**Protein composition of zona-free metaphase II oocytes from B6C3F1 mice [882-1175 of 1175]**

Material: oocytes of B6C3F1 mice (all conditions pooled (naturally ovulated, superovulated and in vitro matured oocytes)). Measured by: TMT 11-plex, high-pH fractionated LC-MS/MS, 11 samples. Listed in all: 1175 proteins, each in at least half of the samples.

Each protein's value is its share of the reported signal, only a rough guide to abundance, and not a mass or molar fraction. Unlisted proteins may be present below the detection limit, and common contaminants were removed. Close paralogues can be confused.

gene	protein_id	name	amount (ppm)
Hsdl2	Q2TPA8	Hydroxysteroid dehydrogenase-like protein 2	180
Eif3j1/Eif3j2	Q3UGC7	Eukaryotic translation initiation factor 3 subunit J-A	180
Ptgr2	Q8VDQ1	Prostaglandin reductase 2	180
Ftl1	P29391	Ferritin light chain 1	180
Paip1	Q8VE62	Polyadenylate-binding protein-interacting protein 1	180
Pgm1	Q9D0F9	Phosphoglucomutase-1	180
Hscb	Q8K3A0	Iron-sulfur cluster co-chaperone protein HscB	180
Aars1	Q8BGQ7	Alanine--tRNA ligase, cytoplasmic	180
Smarcc1/Smarcc2	P97496	SWI/SNF complex subunit SMARCC1	180
Ube2g1	P62254	Ubiquitin-conjugating enzyme E2 G1	180
Tulp3	O88413	Tubby-related protein 3	180
Stx12	Q9ER00	Syntaxin-12	170
Carhsp1	Q9CR86	Calcium-regulated heat stable protein 1	170
Pmm2	Q9Z2M7	Phosphomannomutase 2	170
Tacc1	Q6Y685	Transforming acidic coiled-coil-containing protein 1	170
Dcxr	Q91X52	L-xylulose reductase	170
Camsap3	Q80VC9	Calmodulin-regulated spectrin-associated protein 3	170
Hsd17b10	O08756	3-hydroxyacyl-CoA dehydrogenase type-2	170
Gng12	Q9DAS9	Guanine nucleotide-binding protein G(I)/G(S)/G(O) subunit gamma-12	170
Cyb5b	Q9CQX2	Cytochrome b5 type B	170
Ldhc	P00342	L-lactate dehydrogenase C chain	170
Psmd1	Q3TXS7	26S proteasome non-ATPase regulatory subunit 1	170
Oxsr1	Q6P9R2	Serine/threonine-protein kinase OSR1	170
Ttc1	Q91Z38	Tetratricopeptide repeat protein 1	170
Stbd1	Q8C7E7	Starch-binding domain-containing protein 1	170
Necap2	Q9D1J1	Adaptin ear-binding coat-associated protein 2	170
Rab3gap1	Q80UJ7	Rab3 GTPase-activating protein catalytic subunit	170
Ppp1r12a	Q9DBR7	Protein phosphatase 1 regulatory subunit 12A	170
Rpa1	Q8VEE4	Replication protein A 70 kDa DNA-binding subunit	170
Ehd4	Q9EQP2	EH domain-containing protein 4	170
Cat	P24270	Catalase	170
Slk	O54988	STE20-like serine/threonine-protein kinase	170
Nufip2	Q5F2E7	FMR1-interacting protein NUFIP2	160
Timm8b	P62077	Mitochondrial import inner membrane translocase subunit Tim8 B	160
Nbr1	P97432	Next to BRCA1 gene 1 protein	160
Rac2/Rac1/Rac3	Q05144	Ras-related C3 botulinum toxin substrate 2	160
Slain1	Q68FF7	SLAIN motif-containing protein 1	160
Tmed3	Q78IS1	Transmembrane emp24 domain-containing protein 3	160
Efcab14	Q8BGQ6	EF-hand calcium-binding domain-containing protein 14	160
Rps11	P62281	Small ribosomal subunit protein uS17	160
Rab1b	Q9D1G1	Ras-related protein Rab-1B	160
Fbxw21	Q8BI38	F-box and WD-40 domain protein 21	160
Gbe1	Q9D6Y9	1,4-alpha-glucan-branching enzyme	160
Actn1	Q7TPR4	Alpha-actinin-1	160
Ncln	Q8VCM8	BOS complex subunit NCLN	160
Diaph1	O08808	Protein diaphanous homolog 1	150
Kpna7	C0LLJ0	Importin subunit alpha-8	150
Trap1	Q9CQN1	Heat shock protein 75 kDa, mitochondrial	150
Clybl	Q8R4N0	Citramalyl-CoA lyase, mitochondrial	150
Dnaja3	Q99M87	DnaJ homolog subfamily A member 3, mitochondrial	150
Clpp	O88696	ATP-dependent Clp protease proteolytic subunit, mitochondrial	150
Sec23a	Q01405	Protein transport protein Sec23A	150
Eif5a	P63242	Eukaryotic translation initiation factor 5A-1	150
Srp72	F8VQC1	Signal recognition particle subunit SRP72	150
Adrm1	Q9JKV1	Proteasomal ubiquitin receptor ADRM1	150
Rad23b/Rad23a	P54728	UV excision repair protein RAD23 homolog B	150
Sec16a	E9QAT4	Protein transport protein Sec16A	150
Lasp1	Q61792	LIM and SH3 domain protein 1	150
Vta1	Q9CR26	Vacuolar protein sorting-associated protein VTA1 homolog	150
Wasf2	Q8BH43	Actin-binding protein WASF2	150
Septin7	O55131	Septin-7	140
Rnf2/Ring1	Q9CQJ4	E3 ubiquitin-protein ligase RING2	140
Ddx1	Q91VR5	ATP-dependent RNA helicase DDX1	140
Psmc5	P62196	26S proteasome regulatory subunit 8	140
Cox5b	P19536	Cytochrome c oxidase subunit 5B, mitochondrial	140
Eif4e1b	Q3UTA9	Eukaryotic translation initiation factor 4E type 1B	140
Spdl1	Q923A2	Protein Spindly	140
Nup98	Q6PFD9	Nuclear pore complex protein Nup98-Nup96	140
Lman1	Q9D0F3	Protein ERGIC-53	140
Gdf9	Q07105	Growth/differentiation factor 9	140
Sec31a	Q3UPL0	Protein transport protein Sec31A	140
Agr3	Q8R3W7	Anterior gradient protein 3	140
Smc4	Q8CG47	Structural maintenance of chromosomes protein 4	140
Lsm1	Q8VC85	U6 snRNA-associated Sm-like protein LSm1	140
Blmh	Q8R016	Bleomycin hydrolase	140
Emc2	Q9CRD2	ER membrane protein complex subunit 2	140
Iscu	Q9D7P6	Iron-sulfur cluster assembly enzyme ISCU	140
Rpl36	P47964	Large ribosomal subunit protein eL36	140
Usp7	Q6A4J8	Ubiquitin carboxyl-terminal hydrolase 7	140
Copg1	Q9QZE5	Coatomer subunit gamma-1	130
Kif5b	Q61768	Kinesin-1 heavy chain	130
Rabep2	Q91WG2	Rab GTPase-binding effector protein 2	130
Tpp2	Q64514	Tripeptidyl-peptidase 2	130
Npepps	Q11011	Puromycin-sensitive aminopeptidase	130
Lpcat1	Q3TFD2	Lysophosphatidylcholine acyltransferase 1	130
Sirt5	Q8K2C6	NAD-dependent protein deacylase sirtuin-5, mitochondrial	130
Taf7	Q9R1C0	Transcription initiation factor TFIID subunit 7	130
Sptbn1	Q62261	Spectrin beta chain, non-erythrocytic 1	130
Pdcd2l	Q8C5N5	Programmed cell death protein 2-like	130
Cbx3/Cbx1	P23198	Chromobox protein homolog 3	130
Grhpr	Q91Z53	Glyoxylate reductase/hydroxypyruvate reductase	130
Tbc1d1	Q60949	TBC1 domain family member 1	130
Acot7	Q91V12	Cytosolic acyl coenzyme A thioester hydrolase	130
Apoo	Q9DCZ4	MICOS complex subunit Mic26	130
Lars1	Q8BMJ2	Leucine--tRNA ligase, cytoplasmic	130
Msra	Q9D6Y7	Mitochondrial peptide methionine sulfoxide reductase	130
Fbxw15	L7N1X6	F-box/WD repeat-containing protein 15	130
Dctn1	O08788	Dynactin subunit 1	130
Ube2q2l	Q8BW45	E2 ubiquitin-conjugating enzyme	130
Sarnp	Q9D1J3	SAP domain-containing ribonucleoprotein	120
Nup153	E9Q3G8	Nuclear pore complex protein Nup153	120
Atpaf1	Q811I0	ATP synthase mitochondrial F1 complex assembly factor 1	120
Uqcrc2	Q9DB77	Cytochrome b-c1 complex subunit 2, mitochondrial	120
Hnrnpm	Q9D0E1	Heterogeneous nuclear ribonucleoprotein M	120
Baiap2l1	Q9DBJ3	BAR/IMD domain-containing adapter protein 2-like 1	120
Tln1	P26039	Talin-1	120
Lsm5	P62322	U6 snRNA-associated Sm-like protein LSm5	120
Mcmbp	Q8R3C0	Mini-chromosome maintenance complex-binding protein	120
Kbtbd8	Q3UQV5	Kelch repeat and BTB domain-containing protein 8	120
Htra1	Q9R118	Serine protease HTRA1	120
Usp19	Q3UJD6	Ubiquitin carboxyl-terminal hydrolase 19	120
Rab2a/Rab2b	P53994	Ras-related protein Rab-2A	120
Cops4	O88544	COP9 signalosome complex subunit 4	120
Gosr2	O35166	Golgi SNAP receptor complex member 2	120
Arpc4	P59999	Actin-related protein 2/3 complex subunit 4	120
Ccdc14	Q8K2J4	Coiled-coil domain-containing protein 14	120
Txndc12	Q9CQU0	Thioredoxin domain-containing protein 12	120
Vti1a	O89116	Vesicle transport through interaction with t-SNAREs homolog 1A	120
Spast	Q9QYY8	Spastin	120
Tsc22d1	P62500	TSC22 domain family protein 1	120
Srp54	P14576	Signal recognition particle subunit SRP54	120
Kpna3	O35344	Importin subunit alpha-4	120
Reps1	O54916	RalBP1-associated Eps domain-containing protein 1	120
Jpt1	P97825	Jupiter microtubule associated homolog 1	110
Asz1	Q8VD46	Ankyrin repeat, SAM and basic leucine zipper domain-containing protein 1	110
Commd3	Q63829	COMM domain-containing protein 3	110
Rgs10	Q9CQE5	Regulator of G-protein signaling 10	110
Syf2	Q9D198	Pre-mRNA-splicing factor SYF2	110
Cstf2	Q8BIQ5	Cleavage stimulation factor subunit 2	110
Tbcd	Q8BYA0	Tubulin-specific chaperone D	110
Eci1	P42125	Enoyl-CoA delta isomerase 1, mitochondrial	110
Tdrd3	Q91W18	Tudor domain-containing protein 3	110
Nopchap1	Q9CX66	NOP protein chaperone 1	110
Lyplal1	Q3UFF7	Lysophospholipase-like protein 1	110
Scfd1	Q8BRF7	Sec1 family domain-containing protein 1	110
Stom	P54116	Stomatin	110
Dctn3	Q9Z0Y1	Dynactin subunit 3	110
Pithd1	Q8BWR2	PITH domain-containing protein 1	110
Pabpn1	Q8CCS6	Polyadenylate-binding protein 2	110
Erlec1	Q8VEH8	Endoplasmic reticulum lectin 1	110
Lmnb2	P21619	Lamin-B2	110
Abr	Q5SSL4	Active breakpoint cluster region-related protein	110
Sel1l	Q9Z2G6	Protein sel-1 homolog 1	110
Relch	Q148V7	RAB11-binding protein RELCH	110
Brk1	Q91VR8	Protein BRICK1	110
Adh5	P28474	Alcohol dehydrogenase class-3	100
Crym	O54983	Ketimine reductase mu-crystallin	100
Stard13	Q923Q2	StAR-related lipid transfer protein 13	100
Nrdc	Q8BHG1	Nardilysin	100
Trim41	Q5NCC3	E3 ubiquitin-protein ligase TRIM41	100
Wnk2	Q3UH66	Serine/threonine-protein kinase WNK2	100
Phf14	Q9D4H9	PHD finger protein 14	100
Mthfs	Q9D110	5-formyltetrahydrofolate cyclo-ligase	100
Coro1a	O89053	Coronin-1A	98
Fbxw18	Q3TSA9	Expressed sequence C85627	98
Trim75	Q3UWZ0	Tripartite motif-containing protein 75	98
Gpx1	P11352	Glutathione peroxidase 1	97
Cdt1	Q8R4E9	DNA replication factor Cdt1	97
Daglb	Q91WC9	Diacylglycerol lipase-beta	96
Hsd17b8	P50171	(3R)-3-hydroxyacyl-CoA dehydrogenase	96
Mtpn	P62774	Myotrophin	96
Nampt	Q99KQ4	Nicotinamide phosphoribosyltransferase	95
Spag1	Q80ZX8	Sperm-associated antigen 1	95
Abcf3	Q8K268	ATP-binding cassette sub-family F member 3	95
Os9	Q8K2C7	Protein OS-9	93
Rps24	P62849	Small ribosomal subunit protein eS24	92
Usp9x	P70398	Ubiquitin carboxyl-terminal hydrolase 9X	92
Paics	Q9DCL9	Bifunctional phosphoribosylaminoimidazole carboxylase/phosphoribosylaminoimidazole succinocarboxamide synthetase	91
Gdi1	P50396	Rab GDP dissociation inhibitor alpha	88
Flot1	O08917	Flotillin-1	86
Lamc2	Q61092	Laminin subunit gamma-2	85
Abi1	Q8CBW3	Abl interactor 1	85
Mapk3	Q63844	Mitogen-activated protein kinase 3	85
Myo6	Q64331	Unconventional myosin-VI	84
Cobll1	Q3UMF0	Cordon-bleu protein-like 1	84
Mpst	Q99J99	3-mercaptopyruvate sulfurtransferase	83
Q9D7E4	Q9D7E4	UPF0449 protein C19orf25 homolog	83
Ccs	Q9WU84	Copper chaperone for superoxide dismutase	82
Arln	Q99M08	Sarcoplasmic/endoplasmic reticulum calcium ATPase regulator ARLN	82
Brap	Q99MP8	BRCA1-associated protein	82
Pa2g4	P50580	Proliferation-associated protein 2G4	81
Vps72	Q62481	Vacuolar protein sorting-associated protein 72 homolog	80
Sall4	Q8BX22	Sal-like protein 4	80
Obox7	Q4KL20	Oocyte-specific homeobox protein 7	80
Gmfb	Q9CQI3	Glia maturation factor beta	79
Pgm2l1	Q8CAA7	Glucose 1,6-bisphosphate synthase	78
Eif6	O55135	Eukaryotic translation initiation factor 6	78
Rpl4	Q9D8E6	Large ribosomal subunit protein uL4	77
Sin3a	Q60520	Paired amphipathic helix protein Sin3a	76
Fam177a1	Q8BR63	Protein FAM177A1	76
Caprin1	Q60865	Caprin-1	75
Caprin2	Q05A80	Caprin-2	73
Kif13b	A0A286YCV9	Kinesin family member 13B	72
Ankfy1	Q810B6	Rabankyrin-5	71
Psme3ip1	Q91WE2	PSME3-interacting protein	71
Impdh2	P24547	Inosine-5'-monophosphate dehydrogenase 2	71
Ube2v1	Q9CZY3	Ubiquitin-conjugating enzyme E2 variant 1	70
Mcat	Q8R3F5	Malonyl-CoA-acyl carrier protein transacylase, mitochondrial	70
Phgdh	Q61753	D-3-phosphoglycerate dehydrogenase	69
Myom2	Q14BI5	Myomesin 2	68
Eif2s3x	Q9Z0N1	Eukaryotic translation initiation factor 2 subunit 3, X-linked	67
Ube2k	P61087	Ubiquitin-conjugating enzyme E2 K	66
Sf3a3	Q9D554	Splicing factor 3A subunit 3	66
Gtf2b	P62915	Transcription initiation factor IIB	66
Cpa1	Q7TPZ8	Carboxypeptidase A1	66
Myh10	Q61879	Myosin-10	65
Snap23	O09044	Synaptosomal-associated protein 23	65
Znf706	Q9D115	Zinc finger protein 706	63
Nrbp1	Q99J45	Nuclear receptor-binding protein	63
Nit2	Q9JHW2	Omega-amidase NIT2	62
Pym1	Q8CHP5	Partner of Y14 and mago	62
Rcn2	Q8BP92	Reticulocalbin-2	62
Dpy30	Q99LT0	Protein dpy-30 homolog	62
Sytl4	Q9R0Q1	Synaptotagmin-like protein 4	61
Rbm14/Rbm4b/Rbm4	Q8C2Q3	RNA-binding protein 14	61
Slc25a3	Q8VEM8	Solute carrier family 25 member 3	60
Lypla2	Q9WTL7	Acyl-protein thioesterase 2	59
Ubl5	Q9EPV8	Ubiquitin-like protein 5	59
Pcbd1	P61458	Pterin-4-alpha-carbinolamine dehydratase	58
Gnai2	P08752	Guanine nucleotide-binding protein G(i) subunit alpha-2	58
Snx9	Q91VH2	Sorting nexin-9	58
Calcoco1	Q8CGU1	Calcium-binding and coiled-coil domain-containing protein 1	57
Picalm	Q7M6Y3	Phosphatidylinositol-binding clathrin assembly protein	56
Anxa2	P07356	Annexin A2	56
Gatad2a	Q8CHY6	Transcriptional repressor p66 alpha	55
Dynlrb1	P62627	Dynein light chain roadblock-type 1	55
Clint1	Q99KN9	Clathrin interactor 1	54
Ddx17	Q501J6	Probable ATP-dependent RNA helicase DDX17	52
Hnrnpab	Q99020	Heterogeneous nuclear ribonucleoprotein A/B	52
Rpl13a	P19253	Large ribosomal subunit protein uL13	51
Mepce	Q8K3A9	7SK snRNA methylphosphate capping enzyme	50
Kif4	P33174	Chromosome-associated kinesin KIF4	50
Cnpy2	Q9QXT0	Protein canopy homolog 2	50
Pip4k2a	O70172	Phosphatidylinositol 5-phosphate 4-kinase type-2 alpha	49
Mtus1	Q5HZI1	Microtubule-associated tumor suppressor 1 homolog	49
Fyco1	Q8VDC1	FYVE and coiled-coil domain-containing protein 1	48
Cpap	Q569L8	Centrosomal P4.1-associated protein	48
Ap2a1/Ap2a2	P17426	AP-2 complex subunit alpha-1	48
Pnp	P23492	Purine nucleoside phosphorylase	48
Micos10	Q7TNS2	MICOS complex subunit Mic10	47
Atp6v1d	P57746	V-type proton ATPase subunit D	47
Dtx2	Q8R3P2	Probable E3 ubiquitin-protein ligase DTX2	46
Uqcc2	Q9CQY6	Ubiquinol-cytochrome c reductase complex assembly factor 2	45
Ndufb6	Q3UIU2	NADH dehydrogenase [ubiquinone] 1 beta subcomplex subunit 6	44
Ube2s	Q921J4	Ubiquitin-conjugating enzyme E2 S	42
Anxa11	P97384	Annexin A11	42
Ethe1	Q9DCM0	Persulfide dioxygenase ETHE1, mitochondrial	41
Cmpk2	Q3U5Q7	UMP-CMP kinase 2, mitochondrial	39
Csrp1	P97315	Cysteine and glycine-rich protein 1	38
Uso1	Q9Z1Z0	General vesicular transport factor p115	38
Dnaaf5	B9EJR8	Dynein axonemal assembly factor 5	37
Sephs2	P97364	Selenide, water dikinase 2	37
Dnajb6	O54946	DnaJ homolog subfamily B member 6	37
Tax1bp3	Q9DBG9	Tax1-binding protein 3	37
Ndufb7	Q9CR61	NADH dehydrogenase [ubiquinone] 1 beta subcomplex subunit 7	35
Dctpp1	Q9QY93	dCTP pyrophosphatase 1	35
Nlrp4b	Q8C6J9	NACHT, LRR and PYD domains-containing protein 4B	35
Septin11	Q8C1B7	Septin-11	35
Wtap	Q9ER69	Pre-mRNA-splicing regulator WTAP	34
Scaf8	Q6DID3	SR-related and CTD-associated factor 8	34
Ybx1	P62960	Y-box-binding protein 1	33
Snrpd3	P62320	Small nuclear ribonucleoprotein Sm D3	33
Rps29	P62274	Small ribosomal subunit protein uS14	32
Cluh	Q5SW19	Clustered mitochondria protein homolog	30
Tsc22d4	Q9EQN3	TSC22 domain family protein 4	30
Arfip1	G5E8V9	Arfaptin-1	29
Pole3	Q9JKP7	DNA polymerase epsilon subunit 3	29
Rap1gds1	E9Q912	Rap1 GTPase-GDP dissociation stimulator 1	29
Actr1a/Actr1b	P61164	Alpha-centractin	28
Stat3	P42227	Signal transducer and activator of transcription 3	28
Ndufs6	P52503	NADH dehydrogenase [ubiquinone] iron-sulfur protein 6, mitochondrial	28
Safb	D3YXK2	Scaffold attachment factor B1	27
Dynll1	P63168	Dynein light chain 1, cytoplasmic	23
A0A0N4SWI3	A0A0N4SWI3		23
Ddt	O35215	D-dopachrome decarboxylase	22
Eif4g3	Q80XI3	Eukaryotic translation initiation factor 4 gamma 3	22
Timm13	P62075	Mitochondrial import inner membrane translocase subunit Tim13	22
Vps37c	Q8R105	Vacuolar protein sorting-associated protein 37C	21
Mcm2	P97310	DNA replication licensing factor MCM2	19
Atl2	Q6PA06	Atlastin-2	19
Hddc2	Q3SXD3	5'-deoxynucleotidase HDDC2	18
Edrf1	Q6GQV7	Erythroid differentiation-related factor 1	18
Atic	Q9CWJ9	Bifunctional purine biosynthesis protein ATIC	17
Sec22b	O08547	Vesicle-trafficking protein SEC22b	16
Ubr2	Q6WKZ8	E3 ubiquitin-protein ligase UBR2	14
Fam107b	Q3TGF2	Protein FAM107B	14
Ubxn4	Q8VCH8	UBX domain-containing protein 4	13
Bloc1s2	Q9CWG9	Biogenesis of lysosome-related organelles complex 1 subunit 2	12
Fth1	P09528	Ferritin heavy chain	11
Snrpa	Q62189	U1 small nuclear ribonucleoprotein A	10
Grcc10	O35127	Protein C10	9.7
Znfx1	Q8R151	NFX1-type zinc finger-containing protein 1	9.2
Actr2	P61161	Actin-related protein 2	8.3
Mrpl12	Q9DB15	Large ribosomal subunit protein bL12m	5.1